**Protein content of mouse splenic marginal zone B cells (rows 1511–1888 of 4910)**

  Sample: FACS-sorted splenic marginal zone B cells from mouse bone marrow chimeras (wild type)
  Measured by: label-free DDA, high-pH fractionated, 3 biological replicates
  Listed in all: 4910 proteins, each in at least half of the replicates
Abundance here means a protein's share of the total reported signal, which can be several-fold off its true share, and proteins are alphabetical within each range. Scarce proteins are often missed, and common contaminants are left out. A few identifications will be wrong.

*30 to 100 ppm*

| gene | accession | protein name |
| --- | --- | --- |
| Aar2 | Q9D2V5 | Protein AAR2 homolog |
| Aars1 | Q8BGQ7 | Alanine--tRNA ligase, cytoplasmic |
| Abcb7 | Q61102 | Iron-sulfur clusters transporter ABCB7, mitochondrial |
| Abcd3 | P55096 | ATP-binding cassette sub-family D member 3 |
| Abcf1 | Q6P542 | ATP-binding cassette sub-family F member 1 |
| Abcf2 | Q99LE6 | ATP-binding cassette sub-family F member 2 |
| Abi1 | Q8CBW3 | Abl interactor 1 |
| Ablim1 | Q8K4G5 | Actin-binding LIM protein 1 |
| Acat2 | Q8CAY6 | Acetyl-CoA acetyltransferase, cytosolic |
| Acot9 | Q9R0X4 | Acyl-coenzyme A thioesterase 9, mitochondrial |
| Acox3 | Q9EPL9 | Peroxisomal acyl-coenzyme A oxidase 3 |
| Acsl5 | Q8JZR0 | Long-chain-fatty-acid--CoA ligase 5 |
| Ado | Q6PDY2 | 2-aminoethanethiol dioxygenase |
| Adpgk | Q8VDL4 | ADP-dependent glucokinase |
| Afg3l2 | Q8JZQ2 | Mitochondrial inner membrane m-AAA protease component AFG3L2 |
| Agfg1 | Q8K2K6 | Arf-GAP domain and FG repeat-containing protein 1 |
| Agpat3 | Q9D517 | 1-acyl-sn-glycerol-3-phosphate acyltransferase gamma |
| Ahcyl2 | Q68FL4 | Putative adenosylhomocysteinase 3 |
| Aip | O08915 | AH receptor-interacting protein |
| Ak3 | Q9WTP7 | GTP:AMP phosphotransferase AK3, mitochondrial |
| Anapc5 | Q8BTZ4 | Anaphase-promoting complex subunit 5 |
| Ankrd13a | Q80UP5 | Ankyrin repeat domain-containing protein 13A |
| Ap1g1 | P22892 | AP-1 complex subunit gamma-1 |
| Ap1g2 | O88512 | AP-1 complex subunit gamma-like 2 |
| Ap1s3 | Q7TN05 | AP-1 complex subunit sigma-3 |
| Ap2a1 | P17426 | AP-2 complex subunit alpha-1 |
| Ap2m1 | P84091 | AP-2 complex subunit mu |
| Aqr | Q8CFQ3 | RNA helicase aquarius |
| Arfgap2 | Q99K28 | ADP-ribosylation factor GTPase-activating protein 2 |
| Arhgap1 | Q5FWK3 | Rho GTPase-activating protein 1 |
| Arih1 | Q9Z1K5 | E3 ubiquitin-protein ligase ARIH1 |
| Arl1 | P61211 | ADP-ribosylation factor-like protein 1 |
| Arl8a | Q8VEH3 | ADP-ribosylation factor-like protein 8A |
| Armt1 | A6H630 | Damage-control phosphatase ARMT1 |
| Arpc1a | Q9R0Q6 | Actin-related protein 2/3 complex subunit 1A |
| Arpp19 | P56212 | cAMP-regulated phosphoprotein 19 |
| Asrgl1 | Q8C0M9 | Isoaspartyl peptidase/L-asparaginase |
| Atl3 | Q91YH5 | Atlastin-3 |
| Babam1 | Q3UI43 | BRISC and BRCA1-A complex member 1 |
| Bacc1 | Q9DCT6 | BPTF-associated chromatin complex component 1 |
| Banf1 | O54962 | Barrier-to-autointegration factor |
| Bcap29 | Q61334 | B-cell receptor-associated protein 29 |
| Bcl2l13 | P59017 | Bcl-2-like protein 13 |
| Bola2 | Q8BGS2 | BolA-like protein 2 |
| Bop1 | P97452 | Ribosome biogenesis protein BOP1 |
| Bphl | Q8R164 | Serine hydrolase BPHL |
| Bpnt1 | Q9Z0S1 | 3'(2'),5'-bisphosphate nucleotidase 1 |
| Brcc3 | P46737 | Lys-63-specific deubiquitinase BRCC36 |
| Brd4 | Q9ESU6 | Bromodomain-containing protein 4 |
| Btaf1 | E9QAE3 | B-TFIID TATA-box binding protein associated factor 1 |
| Bud31 | Q6PGH1 | Protein BUD31 homolog |
| Cad | B2RQC6 | Multifunctional protein CAD |
| Capn2 | O08529 | Calpain-2 catalytic subunit |
| Casp3 | P70677 | Caspase-3 |
| Cast | P51125 | Calpastatin |
| Cbr4 | Q91VT4 | 3-oxoacyl-[acyl-carrier-protein] reductase |
| Ccdc12 | Q8R344 | Coiled-coil domain-containing protein 12 |
| Ccdc47 | Q9D024 | PAT complex subunit CCDC47 |
| Ccdc50 | Q810U5 | Coiled-coil domain-containing protein 50 |
| Ccz1 | Q8C1Y8 | Vacuolar fusion protein CCZ1 homolog |
| Cd2bp2 | Q9CWK3 | CD2 antigen cytoplasmic tail-binding protein 2 |
| Cd36 | Q08857 | Platelet glycoprotein 4 |
| Cd40 | P27512 | Tumor necrosis factor receptor superfamily member 5 |
| Cd82 | P40237 | CD82 antigen |
| Cdc40 | Q9DC48 | Pre-mRNA-processing factor 17 |
| Cdc73 | Q8JZM7 | Parafibromin |
| Cdk11b | P24788 | Cyclin-dependent kinase 11B |
| Cdk5rap3 | Q99LM2 | CDK5 regulatory subunit-associated protein 3 |
| Cdk9 | Q99J95 | Cyclin-dependent kinase 9 |
| Cdkn1b | P46414 | Cyclin-dependent kinase inhibitor 1B |
| Cdkn2aip | Q8BI72 | CDKN2A-interacting protein |
| Cetn2 | Q9R1K9 | Centrin-2 |
| Cfap20 | Q8BTU1 | Cilia- and flagella-associated protein 20 |
| Chlsn | Q9CXL3 | Cholesin |
| Chmp1b2 | Q9CQD4 | Charged multivesicular body protein 1B2 |
| Ciapin1 | Q8WTY4 | Anamorsin |
| Cnn3 | Q9DAW9 | Calponin-3 |
| Cnot1 | Q6ZQ08 | CCR4-NOT transcription complex subunit 1 |
| Cnot3 | Q8K0V4 | CCR4-NOT transcription complex subunit 3 |
| Cnrip1 | Q5M8N0 | CB1 cannabinoid receptor-interacting protein 1 |
| Cntrl | A2AL36 | Centriolin |
| Cops3 | O88543 | COP9 signalosome complex subunit 3 |
| Cops5 | O35864 | COP9 signalosome complex subunit 5 |
| Cpsf1 | Q9EPU4 | Cleavage and polyadenylation specificity factor subunit 1 |
| Cpsf7 | Q8BTV2 | Cleavage and polyadenylation specificity factor subunit 7 |
| Cpt1a | P97742 | Carnitine O-palmitoyltransferase 1, liver isoform |
| Cstf1 | Q99LC2 | Cleavage stimulation factor subunit 1 |
| Ctnnbl1 | Q9CWL8 | Beta-catenin-like protein 1 |
| Ctps2 | P70303 | CTP synthase 2 |
| Ctr9 | Q62018 | RNA polymerase-associated protein CTR9 homolog |
| Ctsb | P10605 | Cathepsin B |
| Ctsh | P49935 | Pro-cathepsin H |
| Cwc15 | Q9JHS9 | Spliceosome-associated protein CWC15 homolog |
| Cwc22 | Q8C5N3 | Pre-mRNA-splicing factor CWC22 homolog |
| Cwf19l1 | Q8CI33 | CWF19-like protein 1 |
| Cyp4f3 | Q99N16 | Cytochrome P450 4F3 |
| Cyria | Q8BHZ0 | CYFIP-related Rac1 interactor A |
| Dad1 | P61804 | Dolichyl-diphosphooligosaccharide--protein glycosyltransferase subunit DAD1 |
| Dctn1 | O08788 | Dynactin subunit 1 |
| Dcun1d1 | Q9QZ73 | DCN1-like protein 1 |
| Ddx3y | Q62095 | ATP-dependent RNA helicase DDX3Y |
| Dglucy | Q8BH86 | D-glutamate cyclase, mitochondrial |
| Diablo | Q9JIQ3 | Diablo IAP-binding mitochondrial protein |
| Diaph1 | O08808 | Protein diaphanous homolog 1 |
| Dnaja3 | Q99M87 | DnaJ homolog subfamily A member 3, mitochondrial |
| Dnm1l | Q8K1M6 | Dynamin-1-like protein |
| Drg1 | P32233 | Developmentally-regulated GTP-binding protein 1 |
| Dstn | Q9R0P5 | Destrin |
| Dync1li1 | Q8R1Q8 | Cytoplasmic dynein 1 light intermediate chain 1 |
| Edc4 | Q3UJB9 | Enhancer of mRNA-decapping protein 4 |
| Eed | Q921E6 | Polycomb protein EED |
| Eefsec | Q9JHW4 | Selenocysteine-specific elongation factor |
| Elac2 | Q80Y81 | Zinc phosphodiesterase ELAC protein 2 |
| Elf1 | Q60775 | ETS-related transcription factor Elf-1 |
| Emg1 | O35130 | Ribosomal RNA small subunit methyltransferase NEP1 |
| Eml2 | Q7TNG5 | Echinoderm microtubule-associated protein-like 2 |
| Epb41l2 | O70318 | Band 4.1-like protein 2 |
| Epsti1 | Q8VDI1 | Epithelial-stromal interaction protein 1 |
| Erap1 | Q9EQH2 | Endoplasmic reticulum aminopeptidase 1 |
| Erlin2 | Q8BFZ9 | Erlin-2 |
| Etfdh | Q921G7 | Electron transfer flavoprotein-ubiquinone oxidoreductase, mitochondrial |
| Ets1 | P27577 | Protein C-ets-1 |
| Evi2b | Q8VD58 | Protein EVI2B |
| Exosc1 | Q9DAA6 | Exosome complex component CSL4 |
| Exosc9 | Q9JHI7 | Exosome complex component RRP45 |
| FAM120A | Q6A0A9 | Constitutive coactivator of PPAR-gamma-like protein 1 |
| Fam50a | Q9WV03 | Protein FAM50A |
| Fkbp15 | Q6P9Q6 | FK506-binding protein 15 |
| Fkbp5 | Q64378 | Peptidyl-prolyl cis-trans isomerase FKBP5 |
| Fkbp8 | O35465 | Peptidyl-prolyl cis-trans isomerase FKBP8 |
| Foxp1 | P58462 | Forkhead box protein P1 |
| Ftsj3 | Q9DBE9 | pre-rRNA 2'-O-ribose RNA methyltransferase FTSJ3 |
| G3bp1 | P97855 | Ras GTPase-activating protein-binding protein 1 |
| Gabarapl2 | P60521 | Gamma-aminobutyric acid receptor-associated protein-like 2 |
| Galk2 | Q68FH4 | N-acetylgalactosamine kinase |
| Gatad2a | Q8CHY6 | Transcriptional repressor p66 alpha |
| Gatad2b | Q8VHR5 | Transcriptional repressor p66-beta |
| Gbp2 | Q9Z0E6 | Guanylate-binding protein 2 |
| Gdi1 | P50396 | Rab GDP dissociation inhibitor alpha |
| Get3 | O54984 | ATPase GET3 |
| Gimap8 | Q75N62 | GTPase IMAP family member 8 |
| Glg1 | Q61543 | Golgi apparatus protein 1 |
| Gm2a | Q60648 | Ganglioside GM2 activator |
| Gmip | Q6PGG2 | GEM-interacting protein |
| Gmppb | Q8BTZ7 | Mannose-1-phosphate guanylyltransferase catalytic subunit beta |
| Gnai3 | Q9DC51 | Guanine nucleotide-binding protein G(i) subunit alpha-3 |
| Gnl3 | Q8CI11 | Guanine nucleotide-binding protein-like 3 |
| Gnpda1 | O88958 | Glucosamine-6-phosphate deaminase 1 |
| Gorasp2 | Q99JX3 | Golgi reassembly-stacking protein 2 |
| Gosr2 | O35166 | Golgi SNAP receptor complex member 2 |
| Gps1 | Q99LD4 | COP9 signalosome complex subunit 1 |
| Gsdmd | Q9D8T2 | Gasdermin-D |
| Gtf2b | P62915 | Transcription initiation factor IIB |
| Gtf2f1 | Q3THK3 | General transcription factor IIF subunit 1 |
| Guk1 | Q64520 | Guanylate kinase |
| Gyg1 | Q9R062 | Glycogenin-1 |
| Hdac2 | P70288 | Histone deacetylase 2 |
| Hddc2 | Q3SXD3 | 5'-deoxynucleotidase HDDC2 |
| Hdhd2 | Q3UGR5 | Haloacid dehalogenase-like hydrolase domain-containing protein 2 |
| Hdlbp | Q8VDJ3 | Vigilin |
| Heatr1 | G3X9B1 | HEAT repeat-containing protein 1 |
| Hibch | Q8QZS1 | 3-hydroxyisobutyryl-CoA hydrolase, mitochondrial |
| Hip1r | Q9JKY5 | Huntingtin-interacting protein 1-related protein |
| Hmgcl | P38060 | Hydroxymethylglutaryl-CoA lyase, mitochondrial |
| Hmgn5 | Q9JL35 | High mobility group nucleosome-binding domain-containing protein 5 |
| Htatsf1 | Q8BGC0 | 17S U2 SnRNP complex component HTATSF1 |
| Iah1 | Q9DB29 | Isoamyl acetate-hydrolyzing esterase 1 homolog |
| Ide | Q9JHR7 | Insulin-degrading enzyme |
| Ifi203 | O35368 | Interferon-activable protein 203 |
| Ifi35 | Q9D8C4 | Interferon-induced 35 kDa protein homolog |
| Ikbkb | O88351 | Inhibitor of nuclear factor kappa-B kinase subunit beta |
| Ilkap | Q8R0F6 | Integrin-linked kinase-associated serine/threonine phosphatase 2C |
| Ipo4 | Q8VI75 | Importin-4 |
| Irf2bpl | Q8K3X4 | Probable E3 ubiquitin-protein ligase IRF2BPL |
| Irf3 | P70671 | Interferon regulatory factor 3 |
| Irf5 | P56477 | Interferon regulatory factor 5 |
| Isg20l2 | Q3U1G5 | Interferon-stimulated 20 kDa exonuclease-like 2 |
| Itpr2 | Q9Z329 | Inositol 1,4,5-trisphosphate-gated calcium channel ITPR2 |
| Itprip | Q3TNL8 | Inositol 1,4,5-trisphosphate receptor-interacting protein |
| Jagn1 | Q5XKN4 | Protein jagunal homolog 1 |
| Kcnab2 | P62482 | Voltage-gated potassium channel subunit beta-2 |
| Klhl6 | Q6V595 | Kelch-like protein 6 |
| Kmo | Q91WN4 | Kynurenine 3-monooxygenase |
| Kpna1 | Q60960 | Importin subunit alpha-5 |
| Kpna3 | O35344 | Importin subunit alpha-4 |
| Lamp2 | P17047 | Lysosome-associated membrane glycoprotein 2 |
| Lamtor3 | O88653 | Ragulator complex protein LAMTOR3 |
| Lck | P06240 | Proto-oncogene tyrosine-protein kinase LCK |
| Ldah | Q8BVA5 | Lipid droplet-associated hydrolase |
| Lonp1 | Q8CGK3 | Lon protease homolog, mitochondrial |
| Lsm14a | Q8K2F8 | Protein LSM14 homolog A |
| Malt1 | Q2TBA3 | Mucosa-associated lymphoid tissue lymphoma translocation protein 1 homolog |
| Manf | Q9CXI5 | Mesencephalic astrocyte-derived neurotrophic factor |
| Map2k6 | P70236 | Dual specificity mitogen-activated protein kinase kinase 6 |
| Map3k5 | O35099 | Mitogen-activated protein kinase kinase kinase 5 |
| Mapk14 | P47811 | Mitogen-activated protein kinase 14 |
| Mapkapk2 | P49138 | MAP kinase-activated protein kinase 2 |
| Mars1 | Q68FL6 | Methionine--tRNA ligase, cytoplasmic |
| Mccc2 | Q3ULD5 | Methylcrotonoyl-CoA carboxylase beta chain, mitochondrial |
| Mcm5 | P49718 | DNA replication licensing factor MCM5 |
| Mcm6 | P97311 | DNA replication licensing factor MCM6 |
| Mcm7 | Q61881 | DNA replication licensing factor MCM7 |
| Mecr | Q9DCS3 | Enoyl-[acyl-carrier-protein] reductase, mitochondrial |
| Mesd | Q9ERE7 | LRP chaperone MESD |
| Mob4 | Q6PEB6 | MOB-like protein phocein |
| Mogs | Q80UM7 | Mannosyl-oligosaccharide glucosidase |
| Morc3 | F7BJB9 | MORC family CW-type zinc finger protein 3 |
| Mpc2 | Q9D023 | Mitochondrial pyruvate carrier 2 |
| Mphosph8 | Q3TYA6 | M-phase phosphoprotein 8 |
| Mpst | Q99J99 | 3-mercaptopyruvate sulfurtransferase |
| Mrrf | Q9D6S7 | Ribosome-recycling factor, mitochondrial |
| Mrto4 | Q9D0I8 | mRNA turnover protein 4 homolog |
| Msra | Q9D6Y7 | Mitochondrial peptide methionine sulfoxide reductase |
| Mthfs | Q9D110 | 5-formyltetrahydrofolate cyclo-ligase |
| Mtx1 | P47802 | Metaxin-1 |
| Naa15 | Q80UM3 | N-alpha-acetyltransferase 15, NatA auxiliary subunit |
| Naa50 | Q6PGB6 | N-alpha-acetyltransferase 50 |
| Nae1 | Q8VBW6 | NEDD8-activating enzyme E1 regulatory subunit |
| Nat10 | Q8K224 | RNA cytidine acetyltransferase |
| Naxe | Q8K4Z3 | NAD(P)H-hydrate epimerase |
| Ncbp2 | Q9CQ49 | Nuclear cap-binding protein subunit 2 |
| Ncbp3 | Q8BZR9 | Nuclear cap-binding protein subunit 3 |
| Nceh1 | Q8BLF1 | Neutral cholesterol ester hydrolase 1 |
| Ndufa11 | Q9D8B4 | NADH dehydrogenase [ubiquinone] 1 alpha subcomplex subunit 11 |
| Ndufa7 | Q9Z1P6 | NADH dehydrogenase [ubiquinone] 1 alpha subcomplex subunit 7 |
| Nedd8 | P29595 | Ubiquitin-like protein NEDD8 |
| Nek7 | Q9ES74 | Serine/threonine-protein kinase Nek7 |
| Nek9 | Q8K1R7 | Serine/threonine-protein kinase Nek9 |
| Nfatc1 | O88942 | Nuclear factor of activated T-cells, cytoplasmic 1 |
| Nfs1 | Q9Z1J3 | Cysteine desulfurase |
| Nif3l1 | Q9EQ80 | NIF3-like protein 1 |
| Nop16 | Q9CPT5 | Nucleolar protein 16 |
| Nop2 | Q922K7 | 28S rRNA (cytosine-C(5))-methyltransferase |
| Npc2 | Q9Z0J0 | NPC intracellular cholesterol transporter 2 |
| Npepps | Q11011 | Puromycin-sensitive aminopeptidase |
| Nrbp1 | Q99J45 | Nuclear receptor-binding protein |
| Nrdc | Q8BHG1 | Nardilysin |
| Nub1 | P54729 | NEDD8 ultimate buster 1 |
| Nucb2 | P81117 | Nucleobindin-2 |
| Nup153 | E9Q3G8 | Nuclear pore complex protein Nup153 |
| Nup155 | Q99P88 | Nuclear pore complex protein Nup155 |
| Nup50 | Q9JIH2 | Nuclear pore complex protein Nup50 |
| Nup54 | Q8BTS4 | Nuclear pore complex protein Nup54 |
| Nup58 | Q8R332 | Nucleoporin p58/p45 |
| Nup98 | Q6PFD9 | Nuclear pore complex protein Nup98-Nup96 |
| Oard1 | Q8R5F3 | ADP-ribose glycohydrolase OARD1 |
| Opa1 | P58281 | Dynamin-like GTPase OPA1, mitochondrial |
| Opa3 | Q505D7 | Optic atrophy 3 protein homolog |
| Ostc | Q78XF5 | Oligosaccharyltransferase complex subunit OSTC |
| Otulin | Q3UCV8 | Ubiquitin thioesterase otulin |
| Papss1 | Q60967 | Bifunctional 3'-phosphoadenosine 5'-phosphosulfate synthase 1 |
| Parn | Q8VDG3 | Poly(A)-specific ribonuclease PARN |
| Pdcd11 | Q6NS46 | Protein RRP5 homolog |
| Pdcd5 | P56812 | Programmed cell death protein 5 |
| Pdlim2 | Q8R1G6 | PDZ and LIM domain protein 2 |
| Pfdn2 | O70591 | Prefoldin subunit 2 |
| Pfkp | Q9WUA3 | ATP-dependent 6-phosphofructokinase, platelet type |
| Pik3r4 | Q8VD65 | Phosphoinositide 3-kinase regulatory subunit 4 |
| Pin4 | Q9CWW6 | Peptidyl-prolyl cis-trans isomerase NIMA-interacting 4 |
| Pitrm1 | Q8K411 | Presequence protease, mitochondrial |
| Pkn1 | P70268 | Serine/threonine-protein kinase N1 |
| Pmpcb | Q9CXT8 | Mitochondrial-processing peptidase subunit beta |
| Ppif | Q99KR7 | Peptidyl-prolyl cis-trans isomerase F, mitochondrial |
| Ppih | Q9D868 | Peptidyl-prolyl cis-trans isomerase H |
| Ppp1cc | P63087 | Serine/threonine-protein phosphatase PP1-gamma catalytic subunit |
| Ppp2r5a | Q6PD03 | Serine/threonine-protein phosphatase 2A 56 kDa regulatory subunit alpha isoform |
| Ppp3cb | P48453 | Serine/threonine-protein phosphatase 2B catalytic subunit beta isoform |
| Ppp6r1 | Q7TSI3 | Serine/threonine-protein phosphatase 6 regulatory subunit 1 |
| Preb | Q9WUQ2 | Guanine nucleotide-exchange factor SEC12 |
| Prep | Q9QUR6 | Prolyl endopeptidase |
| Prkcd | P28867 | Protein kinase C delta type |
| Prmt5 | Q8CIG8 | Protein arginine N-methyltransferase 5 |
| Prp4k | Q61136 | Serine/threonine-protein kinase PRP4 homolog |
| Prpf3 | Q922U1 | U4/U6 small nuclear ribonucleoprotein Prp3 |
| Prpf38a | Q4FK66 | Pre-mRNA-splicing factor 38A |
| Prxl2a | Q9CYH2 | Peroxiredoxin-like 2A |
| Psmd10 | Q9Z2X2 | 26S proteasome non-ATPase regulatory subunit 10 |
| Ptgr2 | Q8VDQ1 | Prostaglandin reductase 2 |
| Pxn | Q8VI36 | Paxillin |
| Pycr2 | Q922Q4 | Pyrroline-5-carboxylate reductase 2 |
| Pycr3 | Q9DCC4 | Pyrroline-5-carboxylate reductase 3 |
| Pym1 | Q8CHP5 | Partner of Y14 and mago |
| Qars1 | Q8BML9 | Glutamine--tRNA ligase |
| Qrich1 | Q3UA37 | Transcriptional regulator QRICH1 |
| Rab5b | P61021 | Ras-related protein Rab-5B |
| Rad21 | Q61550 | Double-strand-break repair protein rad21 homolog |
| Rae1 | Q8C570 | mRNA export factor |
| Rap1gds1 | E9Q912 | Rap1 GTPase-GDP dissociation stimulator 1 |
| Rbm22 | Q8BHS3 | Pre-mRNA-splicing factor RBM22 |
| Rbm27 | Q5SFM8 | RNA-binding protein 27 |
| Rbm4 | Q8C7Q4 | RNA-binding protein 4 |
| Rbm42 | Q91V81 | RNA-binding protein 42 |
| Rbx1 | P62878 | E3 ubiquitin-protein ligase RBX1 |
| Rdh12 | Q8BYK4 | Retinol dehydrogenase 12 |
| Rgs10 | Q9CQE5 | Regulator of G-protein signaling 10 |
| Riox2 | Q8CD15 | Ribosomal oxygenase 2 |
| Rnf114 | Q9ET26 | E3 ubiquitin-protein ligase RNF114 |
| Rp2 | Q9EPK2 | Protein XRP2 |
| Rpia | P47968 | Ribose-5-phosphate isomerase |
| Rpl7l1 | Q9D8M4 | Large ribosomal subunit protein uL30-like 1 |
| Rps6ka1 | P18653 | Ribosomal protein S6 kinase alpha-1 |
| Rsf1 | E9PWW9 | Remodeling and spacing factor 1 |
| Samm50 | Q8BGH2 | Sorting and assembly machinery component 50 homolog |
| Sar1b | Q9CQC9 | Small COPII coat GTPase SAR1B |
| Scaf11 | E9PZM7 | SR-related CTD-associated factor 11 |
| Scaf8 | Q6DID3 | SR-related and CTD-associated factor 8 |
| Sdhc | Q9CZB0 | Succinate dehydrogenase cytochrome b560 subunit, mitochondrial |
| Sdr39u1 | Q5M8N4 | Epimerase family protein SDR39U1 |
| Sec11c | Q9D8V7 | Signal peptidase complex catalytic subunit SEC11C |
| Sec31a | Q3UPL0 | Protein transport protein Sec31A |
| Sec62 | Q8BU14 | Translocation protein SEC62 |
| Seh1l | Q8R2U0 | Nucleoporin SEH1 |
| Senp7 | Q8BUH8 | Sentrin-specific protease 7 |
| Septin2 | P42208 | Septin-2 |
| Sf3a2 | Q62203 | Splicing factor 3A subunit 2 |
| Sgta | Q8BJU0 | Small glutamine-rich tetratricopeptide repeat-containing protein alpha |
| Sh3glb1 | Q9JK48 | Endophilin-B1 |
| Smarce1 | O54941 | SWI/SNF-related matrix-associated actin-dependent regulator of chromatin subfamily E member 1 |
| Snx1 | Q9WV80 | Sorting nexin-1 |
| Snx12 | O70493 | Sorting nexin-12 |
| Snx27 | Q3UHD6 | Sorting nexin-27 |
| Snx9 | Q91VH2 | Sorting nexin-9 |
| Srp68 | Q8BMA6 | Signal recognition particle subunit SRP68 |
| Srp72 | F8VQC1 | Signal recognition particle subunit SRP72 |
| Srprb | P47758 | Signal recognition particle receptor subunit beta |
| Stag2 | O35638 | Cohesin subunit SA-2 |
| Stat6 | P52633 | Signal transducer and transcription activator 6 |
| Stk17b | Q8BG48 | Serine/threonine-protein kinase 17B |
| Stmn1 | P54227 | Stathmin |
| Supt4h1b/Supt4h1a | Q9Z199 | Transcription elongation factor SPT4-B |
| Szrd1 | Q6NXN1 | SUZ RNA-binding domain-containing |
| Taok3 | Q8BYC6 | Serine/threonine-protein kinase TAO3 |
| Tars1 | Q9D0R2 | Threonine--tRNA ligase 1, cytoplasmic |
| Tbc1d5 | Q80XQ2 | TBC1 domain family member 5 |
| Tbcb | Q9D1E6 | Tubulin-folding cofactor B |
| Tbcel | Q8C5W3 | Tubulin-specific chaperone cofactor E-like protein |
| Terf2 | O35144 | Telomeric repeat-binding factor 2 |
| Themis2 | Q91YX0 | Protein THEMIS2 |
| Tial1 | P70318 | Nucleolysin TIAR |
| Tle3 | Q08122 | Transducin-like enhancer protein 3 |
| Tm9sf3 | Q9ET30 | Transmembrane 9 superfamily member 3 |
| Tma16 | Q9CR02 | Translation machinery-associated protein 16 |
| Tmed5 | Q9CXE7 | Transmembrane emp24 domain-containing protein 5 |
| Toe1 | Q9D2E2 | Target of EGR1 protein 1 |
| Tomm40 | Q9QYA2 | Mitochondrial import receptor subunit TOM40 homolog |
| Traf3ip3 | Q8C0G2 | TRAF3-interacting JNK-activating modulator |
| Tram1 | Q91V04 | Translocating chain-associated membrane protein 1 |
| Trim25 | Q61510 | E3 ubiquitin/ISG15 ligase TRIM25 |
| Trim34a | Q99PP6 | E3 ubiquitin-protein ligase TRIM34A |
| Trmt2a | Q8BNV1 | tRNA (uracil-5-)-methyltransferase homolog A |
| Tspo | P50637 | Translocator protein |
| Tubg1/Tubg2 | P83887 | Tubulin gamma-1 chain |
| Uba6 | Q8C7R4 | Ubiquitin-like modifier-activating enzyme 6 |
| Ube2v2 | Q9D2M8 | Ubiquitin-conjugating enzyme E2 variant 2 |
| Ubfd1 | Q78JW9 | Ubiquitin domain-containing protein UBFD1 |
| Ubl5 | Q9EPV8 | Ubiquitin-like protein 5 |
| Ubxn7 | Q6P5G6 | UBX domain-containing protein 7 |
| Uck1 | P52623 | Uridine-cytidine kinase 1 |
| Ufl1 | Q8CCJ3 | E3 UFM1-protein ligase 1 |
| Ugp2 | Q91ZJ5 | UTP--glucose-1-phosphate uridylyltransferase |
| Uso1 | Q9Z1Z0 | General vesicular transport factor p115 |
| Utp11 | Q9CZJ1 | Probable U3 small nucleolar RNA-associated protein 11 |
| Utp15 | Q8C7V3 | U3 small nucleolar RNA-associated protein 15 homolog |
| Utp18 | Q5SSI6 | U3 small nucleolar RNA-associated protein 18 homolog |
| Utp23 | Q9CX11 | rRNA-processing protein UTP23 homolog |
| Vcl | Q64727 | Vinculin |
| Vta1 | Q9CR26 | Vacuolar protein sorting-associated protein VTA1 homolog |
| Vwa5a | Q99KC8 | von Willebrand factor A domain-containing protein 5A |
| Wars1 | P32921 | Tryptophan--tRNA ligase, cytoplasmic |
| Yars1 | Q91WQ3 | Tyrosine--tRNA ligase, cytoplasmic |
| Ykt6 | Q9CQW1 | Synaptobrevin homolog YKT6 |
| Yy1 | Q00899 | Transcriptional repressor protein YY1 |
| Zc3h11a | Q6NZF1 | Zinc finger CCCH domain-containing protein 11A |
| Zc3h12d | Q8BIY3 | Probable ribonuclease ZC3H12D |
| Zc3h18 | Q0P678 | Zinc finger CCCH domain-containing protein 18 |
| Zc3hav1 | Q3UPF5 | Zinc finger CCCH-type antiviral protein 1 |
| Zfr | O88532 | Zinc finger RNA-binding protein |
| Znf593 | Q9DB42 | Zinc finger protein 593 |